Title: AKR1B1 (Aldo-keto reductase family 1 member B1) in Sus scrofa [P80276]

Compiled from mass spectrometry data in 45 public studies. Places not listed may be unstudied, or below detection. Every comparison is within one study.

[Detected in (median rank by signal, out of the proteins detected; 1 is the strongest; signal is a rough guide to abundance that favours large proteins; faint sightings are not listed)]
* right ventricle [no. 180 of 5000 (1 study)]
* longissimus dorsi muscle [no. 190 of 5100 (1 study)]
* left ventricle [no. 190 of 5000 (1 study)]
* heart left ventricle [no. 140 of 2400 (2 studies, 88 to 180)]
* skeletal muscle [no. 120 of 1800 (4 studies, 110 to 150)]
* left atrium [no. 200 of 5200 (1 study)]
* fermented sausage (Sus scrofa with Lactococcus lactis) [no. 130 of 1900 (1 study)]
* right atrium [no. 220 of 5200 (1 study)]
* lung [no. 170 of 2800 (2 studies, 27 to 320)]
* pituitary gland [no. 340 of 6400 (1 study)]
* triceps brachii muscle [no. 140 of 950 (1 study)]
* cerebral cortex [no. 310 of 4600 (1 study)]
* oocytes [no. 210 of 1700 (1 study)]
* sperm [no. 200 of 1500 (2 studies, 180 to 220)]
* adenohypophysis [no. 270 of 2600 (1 study)]
* skeletal muscle (thigh) [no. 220 of 1700 (1 study)]
* biceps femoris muscle [no. 170 of 910 (1 study)]
* lung lower lobe [no. 320 of 3200 (1 study)]
* heart [no. 240 of 1700 (3 studies, 210 to 390)]
* skeletal muscle (upper arm) [no. 240 of 1600 (1 study)]
* sperm [no. 250 of 1700 (1 study)]
* stomach pylorus [no. 340 of 3000 (1 study)]
* lung upper lobe [no. 350 of 2900 (1 study)]
* pancreatic ductal organoids [no. 590 of 8300 (1 study)]
* pancreas [no. 550 of 6500 (2 studies, 480 to 620)]
* caudate nucleus [no. 510 of 5100 (1 study)]
* lung [no. 530 of 4200 (2 studies, 180 to 880)]
* airway leukocytes [no. 420 of 2400 (1 study)]
* kidney [no. 510 of 3300 (1 study)]
* duodenum [no. 600 of 3500 (1 study)]
* artery [no. 470 of 2100 (1 study)]
* endometrium [no. 740 of 5100 (1 study)]
* vocal fold [no. 410 of 1600 (1 study)]
* breast [no. 520 of 2200 (1 study)]
* retina [no. 300 of 650 (1 study)]
* heart [no. 440 of 1400 (1 study)]
* skeletal muscle [no. 340 of 780 (1 study)]
* distal colon [no. 710 of 3200 (1 study)]
* peripheral blood mononuclear cells [no. 710 of 2800 (1 study)]
* muscle satellite cells [no. 690 of 2700 (1 study)]
* articular cartilage [no. 340 of 520 (1 study)]
* liver [no. 1300 of 5600 (1 study)]
* proximal colon [no. 1000 of 3500 (1 study)]
* cecum [no. 1200 of 3500 (1 study)]
* stomach fundus [no. 1000 of 2400 (1 study)]
* small intestine submucosa [no. 810 of 1300 (1 study)]
* jejunum (Sus scrofa domesticus with Porcine epidemic diarrhea virus) [no. 810 of 1300 (1 study)]
* jejunum [no. 920 of 1300 (1 study)]
* anterior pituitary cells [no. 2400 of 6400 (1 study)]
* granulosa cells [no. 2000 of 3700 (2 studies, 1400 to 2500)]

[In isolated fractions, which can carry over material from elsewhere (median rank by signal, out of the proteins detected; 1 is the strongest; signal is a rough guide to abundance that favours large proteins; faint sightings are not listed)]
* seminal plasma, extracellular vesicles [no. 150 of 1500 (4 studies, 120 to 160)]
* kidney, cytosol [no. 350 of 1600 (1 study)]
* artery, decellularized extracellular matrix [no. 460 of 2400 (1 study)]

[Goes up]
* longissimus dorsi muscle of large-body Lijiang pigs | 6 months vs 0 months old, large-body Lijiang pigs | 2.4-fold (n=3)
* longissimus dorsi muscle of small-body Lijiang pigs | 6 months vs 0 months old, small-body Lijiang pigs | 2-fold (n=3)
* satellite cells isolated from skeletal muscle of 3-day-old pigs and expanded in culture | differentiated vs proliferating, DMD | 1.8-fold (n=4)
* skeletal muscle of domestic pigs | DMD exon 52 deletion vs wild type, 4 months old | 2.2-fold (n=4)

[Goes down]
* decellularized extracellular matrix from pig vocal fold vs native vocal fold tissue of pig | decellularized vs native tissue | quantified only in Native vocal fold (n=6)

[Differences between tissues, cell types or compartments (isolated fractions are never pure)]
* gastrointestinal mucus of adult pig | jejunum vs proximal colon | 1.5-fold lower (n=3)